# Pseudomonas aeruginosa ftsE (Cell division ATP-binding protein FtsE) [Q9I6C0]

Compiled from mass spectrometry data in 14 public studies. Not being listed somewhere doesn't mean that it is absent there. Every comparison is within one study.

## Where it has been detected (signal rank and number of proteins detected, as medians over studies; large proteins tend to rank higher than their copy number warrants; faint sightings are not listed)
  cultured cells | #990 of 2900 (12 studies, middle half 820 to 1100)
  cultured cells (Pseudomonas aeruginosa with Pseudomonas phage WCHPA-P1) | #1100 of 3400 (1 study)
  cultured cells (Pseudomonas aeruginosa with Pseudomonas phage phiKZ) | #1100 of 3000 (2 studies, 1000 to 1200)
  intracellular in epithelial cells (Pseudomonas aeruginosa with Homo sapiens) | #1600 of 4200 (1 study)

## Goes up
  Pseudomonas aeruginosa clinical isolate LESB58 grown in cation-adjusted Mueller-Hinton broth | carbenicillin (4 h) vs untreated 4 h control | 1.8× (n=4)